# Mus musculus Snn – Stannin

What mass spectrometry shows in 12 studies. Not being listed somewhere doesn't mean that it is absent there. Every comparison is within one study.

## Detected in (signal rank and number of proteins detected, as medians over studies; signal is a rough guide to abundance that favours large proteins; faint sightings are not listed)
  microglia	no. 3000 of 6100 (4 studies, 2600 to 3700)
  cortical neurons	no. 3700 of 6000 (1 study)
  cerebral cortex	no. 4100 of 6300 (1 study)
  brain	no. 4500 of 6900 (3 studies, 4400 to 5300)

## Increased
  primary B cells from mouse lymph nodes | activated vs naive | 2.5x (n=3)
  CD19+ B cells sorted from lymph nodes of adult C57BL/6 mice | LPS and IL-4 (24 h) vs naive | 2x (n=3)
  B cells purified from lymph nodes of adult C57BL/6 mice | anti-CD40 (40 h) vs naive | 2.1x (n=3)
  B cells purified from lymph nodes of adult C57BL/6 mice | anti-CD40 + IL-4 (40 h) vs naive | 2.2x (n=3)
  spleen of C57BL/6J mice | 4 weeks vs 1 week of age | quantified only in 4 weeks (n=10)
  spleen of C57BL/6J mice | 8 weeks vs 4 weeks of age | 1.5x (n=10)

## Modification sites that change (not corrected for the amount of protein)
  S49 phosphorylation (P61807): mouse 3T3-L1 adipocytes differentiated in culture | dexamethasone vs untreated, both insulin-stimulated | 1.9x higher (n=4)
  S49 phosphorylation (P61807): mouse 3T3-L1 adipocytes differentiated in culture | TNF vs untreated, both insulin-stimulated | 1.8x higher (n=4)
  S49 phosphorylation (P61807): mouse 3T3-L1 adipocytes differentiated in culture | dexamethasone vs untreated, both unstimulated | 2.2x higher (n=4)